## Protein abundance in Salmonella Typhimurium SL1344 grown in high-salt LB with DMSO vehicle (rows 1–489 of 2446)

Salmonella enterica serovar Typhimurium strain SL1344 was subcultured for 4 h in Luria broth with 0.3 M NaCl, conditions that favour expression of its invasion machinery. The cultures received only the DMSO vehicle (0.475%) used to deliver indole compounds, so they serve as the untreated reference for those experiments. Whole-cell lysates were digested and analysed by TMT-labelled shotgun proteomics.

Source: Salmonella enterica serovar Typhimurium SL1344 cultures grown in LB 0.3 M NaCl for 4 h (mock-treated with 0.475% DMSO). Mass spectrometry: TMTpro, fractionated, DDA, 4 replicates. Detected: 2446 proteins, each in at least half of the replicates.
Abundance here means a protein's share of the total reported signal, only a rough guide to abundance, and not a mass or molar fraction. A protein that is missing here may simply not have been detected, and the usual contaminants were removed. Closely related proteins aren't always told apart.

elongation factor Tu (tufA): 2.8%; GroEL protein (groEL): 2.2%; glycerol kinase (glpK): 1.9%; major outer membrane lipoprotein (lpp): 1.5%; DNA-directed RNA polymerase, beta'-subunit (rpoC): 1.5%; glyceraldehyde 3-phosphate dehydrogenase A (gapA): 1.3%; outer membrane protein A (ompA): 1.3%; elongati (fusA): 1.2%; pyruvate dehydrogenase E1 component (aceE): 1.2%.
aerobic glycerol-3-phosphate dehydrogenase (glpD): 1%; 30S ribosomal protein S1 (rpsA): 0.91%; outer membrane protein C (ompC): 0.91%; DNA-directed RNA polymerase (rpoB): 0.89%; cytochrome d ubiquinol oxidase subunit I (cydA): 0.87%; Outer membrane protein (ompD): 0.8%; formate acetyltransferase 1 (pflB): 0.77%; ATP synthase alpha subunit (atpA): 0.76%; aspartate ammonia-lyase (aspA): 0.73%.
aconitate hydratase 2 (citrate hydro-lyase 2) (acnB): 0.72%; Chaperone protein dnaK (dnaK): 0.71%; phosphoenolpyruvate carboxykinase (pckA): 0.65%; flagellin (fliC): 0.64%; dihydrolipoamide dehydrogenase (lpdA): 0.63%; Elongation factor Ts (tsf): 0.6%; 2-oxoglutarate dehydrogenase E1 component (sucA): 0.58%; trigger factor (tig): 0.58%; succinate dehydrogenase flavoprotein subunit (sdhA): 0.53%.
30S ribosomal subunit protein S4 (rpsD): 0.53%; ClpB protein (heat shock pr (clpB): 0.51%; Enolase (eno): 0.51%; 50S ribosomal subunit protein L10 (rplJ): 0.51%; 50S ribosomal subunit protein L3 (rplC): 0.5%; 50S ribosomal subunit protein L4 (rplD): 0.5%; isocitrate dehydrogenase (icdA): 0.5%; ATP synthase beta subunit (atpD): 0.48%; 50S ribosomal subunit protein L2 (rplB): 0.46%.
infB: 0.45%; 30S ribosomal subunit protein S3 (rpsC): 0.43%; 50S ribosomal subunit protein L28 (rpmB): 0.43%; 30S ribosomal subunit protein S5 (rpsE): 0.43%; 50S ribosomal subunit protein L15 (rplO): 0.42%; glycerophosphoryl diester phosphodiesterase periplasmic precursor (glpQ): 0.42%; phosphoglycerate kinase (pgk): 0.42%; fumarate reductase, flavoprotein subunit (frdA): 0.41%; 50S ribosomal subunit protein L13 (rplM): 0.4%.
50S ribosomal subunit protein L17 (rplQ): 0.4%; alkyl hydroperoxide reductase (tsaA): 0.38%; citrate synthase (gltA): 0.38%; GroES protein (groES): 0.37%; putA: 0.37%; 30S ribosomal subunit protein S8 (rpsH): 0.37%; dihydrolipoamide succinyltransferase component (E2) (sucB): 0.37%; transketolase (tktA): 0.36%; heat shock protein HtpG (htpG): 0.36%.
Glycine dehydrogenase (gcvP): 0.36%; succinyl-CoA synthetase beta chain (sucC): 0.36%; superoxide dismutase (sodB): 0.35%; phosphoenolpyruvate synthase (pps): 0.35%; H-NS DNA-binding protein (histone-like protein Hlp-II) (hns): 0.34%; NADH dehydrogenase I chain G (nuoG): 0.33%; 50S ribosomal subunit protein L1 (rplA): 0.33%; Lysyl-tRNA synthetase (lysS): 0.3%; dihydrolipoamide acetyltransferase component (E2) of pyruvate dehydrogenase (aceF): 0.3%.
serine hydroxymethyltransferase (glyA): 0.3%; phosphoenolpyruvate-protein phosphotransferase (ec 2.7.3.9) (phos (ptsI): 0.3%; 30S ribosomal subunit protein S7 (rpsG): 0.3%; phosphate acetyltransferase (pta): 0.3%; anaerobic glycerol-3-phosphate dehydrogenase subunit A (glpA): 0.3%; Alanyl-tRNA synthetase (alaS): 0.3%; 30S ribosomal subunit protein S9 (rpsI): 0.29%; DNA-directed RNA polymerase alpha chain (pez): 0.29%; leucyl-tRNA synthetase (leuS): 0.29%.
succinyl-CoA synthetase alpha chain (sucD): 0.28%; 30s ribosomal subunit protein S18 (rpsR): 0.28%; major outer membrane lipoprotein (lppB): 0.28%; polynucle (pnp): 0.28%; 3-oxoacyl- (fabB): 0.28%; 30S ribosomal subunit protein S13 (rpsM): 0.28%; L18 Ribosomal Protein (rl18): 0.27%; alcohol dehydrogenase (adh): 0.27%; DNA protection during starvation protein (dps): 0.27%.
flagellin (fljB): 0.26%; asparaginyl-tRNA synthetase (asnCa): 0.26%; malate dehydrogenase (mdh): 0.26%; Threonyl-tRNA synthetase (thrS): 0.26%; ribonucleoside-diphosphate reductase 1 alpha chain (nrdA): 0.25%; 30S ribosomal protein S2 (rpsB): 0.25%; 30S ribosomal subunit protein S11 (rpsK): 0.25%; 50S ribosomal subunit protein L11 (rplK): 0.25%; conserved hypothetical protein (yfiD): 0.25%.
transaldolase B (talB): 0.24%; 30S ribosomal subunit protein S10 (rpsJ): 0.24%; isoleucyl-tRNA synthetase (ileS): 0.24%; valyl-tRNA synthetase (valS): 0.24%; 50s ribosomal protein l22 (rplV): 0.24%; cell division protein (mukB): 0.23%; cell division protein (ftsH): 0.23%; 50S ribosomal subunit protein L5 (rplE): 0.23%; hypothetical glutamate dehydrogenase (FQ312003.1_prot_CBW17818.1_1723): 0.23%.
50s ribosomal subunit protein L9 (rplI): 0.23%; DNA gyrase subunit A (gyrA): 0.22%; 30S ribosomal subunit protein S19 (rpsS): 0.22%; Phenylalanyl-tRNA synthetase beta chain (pheT): 0.22%; NADP-dependent malate dehydrogenase (decarboxylating) (maeB): 0.22%; 50S ribosomal protein L19. Chloroplast 50S ribosomal protein L19. (rpl19): 0.21%; 30S ribosomal subunit protein S12 (rpsL): 0.21%; histone like DNA-binding protein HU-alpha (NS2) (HU-2) (hupA): 0.2%; lon: 0.2%.
50S ribosomal protein L20. Chloroplast 50S ribosomal protein L20. (rpl20): 0.2%; CTP synthase (pyrG): 0.2%; pyruvate kinase (pykF): 0.19%; Fumarate hydratase class I, aerobic (fumA): 0.19%; acriflavin resistance protein B (acrB): 0.19%; cyclic AMP receptor protein,catabolite gene activator (crp): 0.19%; Aspartyl-tRNA synthetase (aspS): 0.19%; nusA: 0.18%; pathogenicity island 1 Type III secretion system effector protein (sipB): 0.18%.
ribonuclease E (rne): 0.18%; 50S ribosomal subunit protein L24 (rplX): 0.18%; NADH dehydrogenase I chain C (nuoC): 0.18%; ribonuclease R (RNase R) (rnr): 0.18%; catalase HPII (katE): 0.18%; HflK protein (hflK): 0.18%; pyruvate kinase A (pykA): 0.18%; alkyl hydroperoxide reductase c22 protein (ahpC): 0.18%; 50S ribosomal subunit protein L21 (rplU): 0.18%.
adenylosuccinate synthetase (purA): 0.18%; outer membrane protein F precursor (ompF): 0.18%; succinate dehydrogenase iron-sulfur protein (sdhB): 0.17%; outer membrane protein precursor (yaeT): 0.17%; outer membrane protein (ompN): 0.17%; 30S ribosomal subunit protein S21 (rpsU): 0.17%; 30s ribosomal protein S6 (rpsF): 0.17%; Putative periplasmic protein (osmY): 0.17%; 50S ribosomal subunit protein L7/L12 (rplL): 0.17%.
aspartate aminotransferase (aspC): 0.17%; aminopeptidase N (pepN): 0.17%; pts system, N-acetylglucosamine-specific IIABC component (nagE): 0.17%; 50S ribosomal subunit protein L23 (rplW): 0.16%; heat shock protein (hslU): 0.16%; phosphoenolpyruvate carboxylase (ppc): 0.16%; 50S ribosomal protein L31 (rpmE): 0.16%; anaerobic glycerol-3-phosphate dehydrogenase subunit C (glpC): 0.16%; peptidyl-prolyl cis-trans isomerase D (cypD): 0.16%.
adenylate kinase (adk): 0.16%; hypothetical oxidoreductase (ucpA): 0.15%; glycerol-3-phosphate transporter (glpT): 0.15%; PTS system, mannose-specific IIAB component (FQ312003.1_prot_CBW17853.1_1758): 0.15%; anaerobic dimethyl sulfoxide reductase chain A (dmsA): 0.15%; aconitate hydratase 1 (citrate hydro-lyase 1) (acnA): 0.15%; cold shock-like protein cspE (cspE): 0.15%; possible oxidoreductase (yghA): 0.15%; PTS system, glucose-specific IIBC component (ptsG): 0.15%.
rpoD: 0.15%; conserved hypothetical protein (yaeH): 0.15%; 50S ribosomal subunit protein L6 (rplF): 0.15%; outer membrane protein S1 (ompS): 0.15%; protein-export membrane protein SecD (secD): 0.15%; dehydratase (rfbH): 0.15%; fructose 1,6-bisphosphate aldolase (fba): 0.15%; aminoacyl-histidine dipeptidase precursor (pepD): 0.14%; 50S ribosomal subunit protein L30 (rpmD): 0.14%.
glycine-tRNA synthetase, beta subunit (glyS): 0.14%; 6-phosphogluconate dehydrogenase, decarboxylating (gnd): 0.14%; SPI-1 type 3 secretion system translocon protein SctB (sctB1): 0.14%; trimethylamine-N-oxide reductase precursor (torA): 0.14%; transketolase 2 (tktB): 0.13%; DNA gyra (gyrB): 0.13%; 2-dehydro-3-deoxyphosphooctonate aldolase (kdsA): 0.13%; anaerobic C4-dicarboxylate transporter (dcuA): 0.13%; DNA-binding protein HU-beta (hupB): 0.13%.
acetate kinase (ackA): 0.13%; cytochrome o ubiquinol oxidase subunit I (cyoB): 0.13%; fructose-bisphosphate aldolase class I (fbaB): 0.13%; NADH dehydrogenase I chain F (nuoF): 0.13%; Methionyl-tRNA synthetase (metG): 0.13%; conserved hypothetical ABC transporter (yjjK): 0.13%; conserved hypothetical protein (yjgF): 0.13%; translation initiation factor IF-3 (infC): 0.13%; inosine-5'-monophosphate dehydrogenase (guaB): 0.12%.
3-oxoacyl- (fabG): 0.12%; preprotein translocase SecA subunit (secA): 0.12%; pyridine nucleotide transhydrogenase subunit-alpha (pntA): 0.12%; acriflavin resistance protein A precursor (acrA): 0.12%; biotin carboxylase (accC): 0.12%; Ribosome recycling factor (frr): 0.12%; hypothetical membrane protein (yajC): 0.12%; Dihydrodipicolinate synthase (dapA): 0.12%; 50S ribosomal subunit protein L14 (rplN): 0.12%.
phosphoglycerate mutase 1 (gpmA): 0.12%; topA: 0.12%; glucose 6-phosphate dehydrogenase (zwf): 0.12%; ketol-acid reductoisomerase (ilvC): 0.12%; conserved hypothetical protein (ynaF): 0.12%; enoyl- (fabI): 0.11%; oligopeptidase A (prlC): 0.11%; septum site determining protein (minD): 0.11%; 30S ribosomal subunit protein S14 (rpsN): 0.11%.
glucose-6-phosphate isomerase (pgi): 0.11%; phosphotransferase enzyme II, D component (FQ312003.1_prot_CBW17855.1_1760): 0.11%; glutaminyl-tRNA synthetase (glnS): 0.11%; respiratory nitrate reductase 1 alpha chain (narG): 0.11%; hypothetical sigma(54) modulation protein (yfiA): 0.1%; conserved hypothetical protein (ydgA): 0.1%; fructose-1,6-bisphosphatase (fbp): 0.1%; stringent starvation protein A (sspA): 0.1%; fumarate hydratase class I (fumB): 0.1%.
ADP-L-Glycero-D-mannoheptose-6-epimerase (rfaD): 0.1%; sopB: 0.1%; carbamoyl-phosphate synthase (carB): 0.1%; mannitol-specific enzyme II of phosphotransferase system (mtlA): 0.1%; fumarate reductase, iron-sulfur protein (frdB): 0.1%; periplasmic oligopeptide-binding protein precursor (OppA) (oppA): 0.1%; bacterioferritin (bfr): 0.099%; predicted bacteriophage protein (FQ312003.1_prot_CBW18695.1_2603): 0.099%; Ribose-phosphate pyrophosphokinase (prs): 0.099%.
30S ribosomal subunit protein S15 (rpsO): 0.098%; 30S ribosomal protein S16. Chloroplast 30S ribosomal protein S16. (rps16): 0.098%; transcription termination factor (rho): 0.097%; hypothetical membrane protein (yidC): 0.097%; outer membrane protein TolC precursor (tolC): 0.097%; D-3-hydroxydecanoyl-(acyl carrier-protein) (fabA): 0.097%; 30S ribosomal subunit protein S17 (rpsQ): 0.096%; phosphoglucomutase (pgm): 0.095%; heat shock protein GrpE (heat shock protein b25.3) (hsp24) (grpE): 0.094%.
probable isoaspartyl dipeptidase (iadA): 0.094%; lysine decarboxylase (cadA): 0.094%; cell division protein FtsZ (ftsZ): 0.094%; triosephosphate isomerase (tpiA): 0.093%; GMP synthase (guaA): 0.093%; Glucans biosynthesis protein G precursor. (mdoG): 0.093%; outer membrane protein x precursor (ompX): 0.092%; 3-oxoacyl- (fabF): 0.092%; hypothetical transcription (yhgF): 0.092%.
D-ribose-binding periplasmic protein (rbsB): 0.091%; 2-amino-3-ketobutyrate coenzyme A ligase (kbl): 0.091%; DNA-binding protein StpA (stpA): 0.091%; plasmid partition protein B (parB): 0.091%; HflC protein (hflC): 0.091%; hypothetical L-lactate dehydrogenase (lctD): 0.09%; protease DO precursor (htrA): 0.09%; periplasmic maltose-binding protein (malE): 0.09%; glycerol uptake facilitator protein (glpF): 0.09%.
conserved hypothetical protein (yeaG): 0.089%; thioredoxin (trxA): 0.088%; Aminomethyltransferase (gcvT): 0.088%; thioredoxin reductase (trxB): 0.087%; uridine phosphorylase (udp): 0.085%; Ribose-5-phosphate isomerase A (rpiA): 0.085%; 50s ribosomal protein l34 (rpmH): 0.085%; seryl-tRNA synthetase (serS): 0.084%; RecA protein (recA): 0.084%.
phosphopentomutase (deoB): 0.081%; FKBP-type peptidyl-prolyl isomerase (fkpA): 0.08%; acetyl-coenzyme A synthetase (acs): 0.08%; cytochrome o ubiquinol oxidase subunit II (cyoA): 0.08%; purine nucleoside phosphorylase (deoD): 0.08%; Polyphosphate kinase (ppk): 0.079%; 30S ribosomal protein S20 (rpsT): 0.079%; bacterioferritin comigratory protein (bcp): 0.078%; hypothetical aldehyde dehydrogenase (FQ312003.1_prot_CBW20539.1_4453): 0.078%.
conserved hypothetical protein (yifE): 0.078%; type III secretion system secretory apparatus (invG): 0.077%; Cysteine desulfurase (iscS): 0.077%; pts system, glucose-specific IIA component (crr): 0.077%; L-asparaginase (ansB): 0.077%; prolyl-tRNA synthetase (proS): 0.077%; maltoporin precursor (lamB): 0.077%; ATP synthase subunit B (atpF): 0.077%; hypothetical lipopolysaccharide modification protein (yfbG): 0.076%.
CDP-glucose 4,6-dehydratase (rfbG): 0.075%; adenylosuccinate lyase (purB): 0.075%; 50S ribosomal subunit protein L16 (rplP): 0.075%; cytosol aminopeptidase (pepA): 0.075%; glucosamine--fructose-6-phosphate aminotransferase (glmS): 0.074%; methyl-accepting chemotaxis protein II (FQ312003.1_prot_CBW19287.1_3196): 0.074%; glutathione S-transferase (gst): 0.074%; global response regulator (arcA): 0.074%; elongation factor P (efp): 0.073%.
ATP synthase gamma subunit (atpG): 0.073%; hypothetical exported protein (ydgH): 0.073%; 4-hydroxy-3-methylbut-2-en-1-yl diphosphate synthase (gcpE): 0.072%; outer membrane lipoprotein SlyB precursor (slyB): 0.072%; Virulence transcriptional regulatory protein PhoP (phoP): 0.07%; penicillin-binding protein 1b (mrcB): 0.07%; cysteine synthase A (cysK): 0.07%; protein-export protein SecB (secB): 0.069%; S-adenosylmethionine synthetase (metK): 0.069%.
leucine-responsive regulatory protein (lrp): 0.069%; Arginine--tRNA ligase (argS): 0.069%; DnaJ protein (dnaJ): 0.068%; glutaredoxin 2 (grxB): 0.068%; 50S ribosomal subunit protein L27 (rpmA): 0.068%; glucose-1-phosphatase precursor (G1Pase), secreted (agp): 0.068%; Probable thiol peroxidase (tpx): 0.068%; L-serine dehydratase 2 (L-serine deaminase 2) (sdaB): 0.067%; ornithine decarboxylase, ind (speF): 0.067%.
hypothetical protein (yebC): 0.067%; inorganic pyrophosphatase (ppa): 0.067%; Transaldolase (tal): 0.067%; 6-phosphofructokinase (pfkA): 0.066%; hypothetical ATPase (FQ312003.1_prot_CBW20513.1_4427): 0.066%; secretory apparatus of type III secretion system (invA): 0.066%; hypothetical membrane protein (yggB): 0.066%; rod shape-determining protein (mreB): 0.065%; Exoribonuclease II (rnb): 0.065%.
Anaerobic glycerol-3-phosphate dehydrogenase subunit B (glpB): 0.065%; GTP-binding protein (typA): 0.065%; acetyl-CoA carboxylase beta subunit (accD): 0.065%; D-lactate dehydrogenase (ldhA): 0.064%; glycine betaine/l-proline transport ATP-binding protein (proV): 0.064%; MiaB protein (hypothetical tRNA-thiotransferase (miaB): 0.064%; conserved hypothetical protein (frsA): 0.063%; acetyl-coenzyme A carboxylase carboxyl transferase subunit alpha (accA): 0.063%; ATP-dependent clp protease ATP-binding subunit ClpX (clpX): 0.062%.
cytochrome c-type protein (torC): 0.062%; type II restriction enzyme (FQ312003.1_prot_CBW20512.1_4426): 0.062%; glycerol-3-phosphate acyltransferase (plsB): 0.062%; PGM/PMM-family protein (glmM): 0.062%; phosphocarrier protein HPr (ptsH): 0.062%; ATP-dependent Clp protease A (clpA): 0.062%; uracil phosphoribosyltransferase (upp): 0.062%; arginine-binding periplasmic protein 1 precursor (artI): 0.062%; glutamine-binding periplasmic protein precursor (glnH): 0.062%.
possible pyridine nucleotide-disulphide oxidoreductase (udhA): 0.061%; Cell invasion protein SipA (sipA): 0.061%; ATP synthase subunit C (atpE): 0.061%; nucleoside diphosphate kinase (ndk) (ndk): 0.06%; probable ATP-dependent helicase HepA (hepA): 0.06%; glycine betaine-binding periplasmic protein precursor (proX): 0.06%; Glutamyl-tRNA synthetase (gltX): 0.059%; transcription-repair coupling factor (TrcF) (mfd): 0.059%; ferritin (ftn): 0.059%.
glutathione reductase (gor): 0.059%; pyridine nucleotide transhydrogenase subunit-beta (pntB): 0.059%; probable formate acetyltransferase (tdcE): 0.058%; 1,4-alpha-glucan branching (glgB): 0.058%; integration host factor alpha-subunit (himA): 0.058%; 6,7-dimethyl-8-ribityllumazine synthase (riboflavin synthase beta chain) (ribH): 0.058%; Histidyl-tRNA synthetase (hisS): 0.058%; conserved hypothetical protein (ygdH): 0.057%; conserved hypothetical protein (yajQ): 0.057%.
hydrogenase-2 large subunit (hybC): 0.057%; GTP-binding protein LepA (lepA): 0.057%; manganese superoxide dismutase (sodA): 0.057%; phenylalanyl-tRNA synthetase alpha chain (pheS): 0.057%; CDP-diglyceride hydrolase (cdh-a): 0.056%; catalase (hydroperoxidase I) (katG): 0.056%; Phosphoribosylformylglycinamidine synthase (purG): 0.055%; UDP-N-acetylglucosamine 1-carboxyvinyltransferase (murA): 0.055%; biotin carboxyl carrier protein (accB): 0.055%.
D-galactose-binding periplasmic protein precursor (mglB): 0.055%; peptidyl-prolyl cis-trans isomerase B (ppiB): 0.055%; UDP-N-acetylglucosamine pyrophosphorylase (glmU): 0.054%; GTP pyrophosphokinase (relA): 0.054%; hypothetical oxidoreductase (ydfG): 0.054%; conjugative transfer, surface exclusion protein (traT): 0.054%; hypothetical 1 formate dehydrogenase-O, major subunit (fdoG): 0.054%; proline dipeptidase (pepQ): 0.054%; integration host factor beta-subunit (IHF-beta) (himD): 0.054%.
L-serine deaminase 1 (sdaA): 0.053%; methyl-accepting chemotaxis protein II (cheM): 0.053%; hypothetical ATP/GTP-binding protein (ychF): 0.053%; GMP reductase (guaC): 0.053%; NAD-linked malic enzyme (sfcA): 0.053%; 2,3-bisphosphoglycerate-independent phosphoglycerate mutase (pmgI): 0.053%; aldehyde dehydrogenase B (aldB): 0.053%; carbonic anhydrase (yadF): 0.052%; glycerol-3-phosphate-binding periplasmic protein (ugpB): 0.052%.
DNA ligase (lig): 0.052%; D-lactate dehydrogenase (dld): 0.052%; ATP-dependent RNA helicase SrmB (srmB): 0.052%; preprotein translocase subunit (prlA): 0.052%; cytochrome d ubiquinol oxidase subunit II (cydB): 0.051%; conserved hypothetical protein (yqiC): 0.051%; D-mannonate hydrolase (uxuA): 0.051%; conserved hypothetical protein (ybaB): 0.051%; ribosome-binding factor A (P15B protein) (rbfA): 0.051%.
GTP-binding protein engA. (engA): 0.05%; ADP-heptose synthase (rfaE): 0.05%; glutamine synthetase (glnA): 0.05%; hypothetical outer membrane protein (ompW): 0.05%; large (alpha) subunit of th (fadB): 0.05%; 3-oxoacyl- (fabH): 0.049%; glucose dehydrogenase (gcd): 0.049%; cold shock-like protein CspC (cspC): 0.049%; ProP effector (proQ): 0.049%.
DNA mismatch repair protein (mutS): 0.049%; 2,3,4,5-tetrahydropyridine-2-carboxylate N-succinyltransferase (dapD): 0.049%; peptidoglycan-associated lipoprotein precursor (pal): 0.049%; probable cytochrome c peroxidase (yhjA): 0.049%; single-strand DNA-binding protein (ssb): 0.048%; B12-dependent homocysteine-N5-methyltetrahydrofolate transmethylase (metH): 0.048%; NADH dehydrogenase I chain B (nuoB): 0.048%; trp repressor binding protein (wrbA): 0.048%; ABC transporter ATP-binding protein (uup): 0.048%.
naphthoate synthase (menB): 0.048%; N utilization substance protein B (nusB): 0.047%; alkyl hydroperoxide reductase F52A protein (subunit F) (ahpF): 0.047%; hypothetical RNA methyltransferase (yfiF): 0.047%; NADH dehydrogenase (ndh): 0.047%; alcohol dehydrogenase (adhP): 0.047%; organic solvent tolerance protein precursor (imp): 0.047%; lpxA: 0.047%; extragenic suppressor protein SuhB (suhB): 0.047%.
conserved hypothetical protein (yicC): 0.047%; hypothetical polysaccharide biosynthesis protein subunit B (yhjN): 0.046%; conserved hypothetical protein (yhcB): 0.046%; methyl-accepting chemotaxis citrate transducer (tcp): 0.046%; Peptidase B (pepB): 0.046%; cysteinyl-tRNA synthetase (cysS): 0.046%; Hypothetical UPF0304 protein <ORFName>. (yfbU): 0.046%; ABC transporter ATP-binding protein (ybiT): 0.046%; probable alcohol dehydrogenase (yqhD): 0.046%.
gamma-glutamyl phosphate reductase (proA): 0.045%; hypothetical lipoprotein precursor (metQ): 0.045%; glucose-1-phosphate uridylyltransferase (galU): 0.045%; lipoic acid synthetase (lipA): 0.045%; two-component response regulator OmpR (ompR): 0.045%; glycogen phosphorylase (glgP): 0.045%; Cell division topological specificity factor. (minE): 0.045%; Fumarate hydratase class II (fumC): 0.044%; survival protein SurA precursor (surA): 0.044%.
protease IV (sppA): 0.043%; cytoplasmic membrane protein with SPOR domain (damX): 0.043%; KHG/KDPG aldolase (eda): 0.043%; tail-specific protease precursor (prc): 0.042%; transcriptional regulator KdgR (kdgR): 0.042%; phosphoribosylaminoimidazolecarboxamide formyltransferase and IMP cyclohydrolase (bifunctional enzyme) (purH): 0.042%; polA: 0.042%; tolB protein precursor (tolB): 0.042%; Biosynthetic arginine decarboxylase (speA): 0.042%.
hypothetical lipoprotein (yfgL): 0.042%; transcription elongation factor (greA): 0.042%; type III secretion apparatus component (prgH): 0.041%; S-ribosylhomocysteinase (luxS): 0.041%; excision nuclease subunit A (uvrA): 0.041%; Translocation and assembly module subunit TamB (tamB): 0.041%; catalase (katN): 0.041%; (3R)-hydroxymyristol acyl carrier protein dehydrase (fabZ): 0.041%; phosphoribosylaminoimidazole-succinocarboxamide synthase (purC): 0.041%.
lipopolysaccharide biosynthesis protein (wzzE): 0.04%; D-alanine carboxypeptidase (dacA): 0.04%; hypothetical protein (FQ312003.1_prot_CBW19211.1_3119): 0.04%; ATP synthase delta subunit (atpH): 0.04%; Chaperone protein hscA (hscA): 0.04%; hypothetical membrane protein (yijP): 0.04%; chaperone protein for type III secretion system effectors (invB): 0.039%; transcription antitermination protein (nusG): 0.039%; peptide chain release factor 2 (RF-2) (prfB): 0.039%.
ribulose-phosphate 3-epimerase (rpe): 0.039%; conserved hypothetical protein (FQ312003.1_prot_CBW17872.1_1777): 0.039%; 2',3'-cyclic-nucleotide 2'-phosphodiesterase (cpdB): 0.039%; hypothetical ATP-dependent RNA helicase (rhlB): 0.039%; acyl carrier protein (acpP): 0.039%; ribonucleoside-diphosphate reductase 1 beta chain (nrdB): 0.038%; respiratory nitrate reductase 2 alpha chain (narZ): 0.038%; ferric uptake regulation protein (fur): 0.038%; AMP nucleosidase (amn): 0.038%.
PTS system, fructose-specific IIBC component (fruA): 0.038%; cell division protein FtsK (ftsK): 0.038%; hypothetical protein kinase C inhibitor (ycfF): 0.037%; Glutamate-1-semialdehyde 2,1-aminomutase (hemL): 0.037%; D-amino acid dehydrogenase small subunit (dadA): 0.037%; conserved hypothetical protein (FQ312003.1_prot_CBW17832.1_1737): 0.037%; topoisomerase IV subunit A (parC): 0.037%; D-mannonate oxidoreductase (uxuB): 0.037%; regulator of capsule synthesis B component (rcsB): 0.037%.
hydrogen peroxide-inducible regulon activator (oxyR): 0.037%; thiol:disulfide interchange protein (dsbA): 0.037%; serine protease (degQ): 0.037%; hypothetical phosphosugar-binding protein (FQ312003.1_prot_CBW19660.1_3570): 0.037%; asparagine synthetase B (asnB): 0.037%; conserved hypothetical protein (FQ312003.1_prot_CBW17649.1_1553): 0.036%; putative carbonic anhydrase (HE654724.1_prot_CCF76766.1_58): 0.036%; Phosphoheptose isomerase (gmhA): 0.036%; 2,5-diketo-D-gluconic acid reductase A (dkgA): 0.036%.
signal recognition particle protein (ffh): 0.036%; integral membrane protein AefA (aefA): 0.036%; maltodextrin phosphorylase (malP): 0.036%; probable FkbP-type peptidyl-prolyl cis-trans isomerase (fklB): 0.035%; Porphyrin biosynthetic protein (hemY): 0.035%; periplasmic beta-glucosidase precursor (bglX): 0.035%; hypothetical lipoprotein (nlpB): 0.035%; hypothetical nitroreductase (ydjA): 0.035%; proline aminopeptidase II (pepP): 0.035%.
glycine betaine/L-proline transport system permease protein P (proW): 0.035%; periplasmic dipeptide transport protein precursor (dppA): 0.034%; pyruvate (nifJ): 0.034%.

Translation and folding machinery (elongation factors Tu and G, GroEL, DnaK) ranks near the top with central carbon metabolism and the abundant outer membrane proteins Lpp, OmpA, OmpC and OmpD. Glycerol kinase and aerobic glycerol-3-phosphate dehydrogenase are unusually prominent, and the phase-1 flagellin FliC is among the most abundant proteins, which fits motile cells grown in rich medium. Values are each protein's share of the total measured signal, not absolute amounts.